Title: Gallus gallus DEGS1, Sphingolipid delta(4)-desaturase DES1

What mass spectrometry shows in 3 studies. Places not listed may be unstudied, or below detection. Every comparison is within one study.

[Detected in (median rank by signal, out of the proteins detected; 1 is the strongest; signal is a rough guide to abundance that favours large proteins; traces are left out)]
midbrain: #2600 of 5800 (1 study)
brain: #3100 of 6300 (1 study)

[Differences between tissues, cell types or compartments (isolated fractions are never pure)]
Gallus gallus embryo cells; migrasomes (collagen) vs cell body: 2.6-fold higher (n=3)